# BP3809 (8-oxo-dGTP diphosphatase) in Bordetella pertussis [Q7VSW1]

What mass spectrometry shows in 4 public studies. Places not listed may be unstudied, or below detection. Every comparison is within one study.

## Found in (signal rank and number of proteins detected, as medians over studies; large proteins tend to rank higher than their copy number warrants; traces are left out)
- cultured cells  rank 680 of 1500 (4 studies, 480 to 950)

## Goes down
- hfq deletion vs wild type, both in iron-replete medium, in Bordetella pertussis Tohama I cultured in Steiner-Scholte medium: 2.6x (n=4)
- iron-depleted vs iron-replete medium, wild type, in Bordetella pertussis Tohama I cultured in Steiner-Scholte medium: 1.9x (n=4)